## Biotin carboxylase (EC 6.3.4.14) (Acetyl-coenzyme A carboxylase biotin carboxylase subunit A) (BT_1915), Bacteroides thetaiotaomicron [Q8A6G9]

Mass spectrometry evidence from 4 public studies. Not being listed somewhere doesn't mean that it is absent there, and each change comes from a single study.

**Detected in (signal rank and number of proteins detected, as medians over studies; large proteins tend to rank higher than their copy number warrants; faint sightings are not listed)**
- cultured cells (Bacteroides thetaiotaomicron with Agathobacter rectalis)  no. 230 of 2000 (1 study)
- cultured cells  no. 310 of 1900 (4 studies, 260 to 320)

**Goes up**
- Bacteroides thetaiotaomicron VPI-5482 cultures in minimal medium | egg-white protein vs yeast protein as sole carbon source | 1.9x (n=4)

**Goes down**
- Bacteroides thetaiotaomicron VPI-5482 cultures in minimal medium | egg-white protein vs glucose as sole carbon source | 3.1x (n=3)
- Bacteroides thetaiotaomicron VPI-5482 cultures in minimal medium | mucin vs glucose as sole carbon source | 4x (n=3)
- Bacteroides thetaiotaomicron VPI-5482 cultures in minimal medium | soy protein vs glucose as sole carbon source | 3.6x (n=3)
- Bacteroides thetaiotaomicron VPI-5482 cultures in minimal medium | yeast protein vs glucose as sole carbon source | 6.3x (n=3)
- whole cells of Bacteroides thetaiotaomicron VPI-5482 | rokA (glucokinase) deletion vs wild type | 2.1x (n=5)
- whole cells of Bacteroides thetaiotaomicron VPI-5482 | rokA deletion in ppGpp0 background vs ppGpp0 alone | 3.7x (n=6)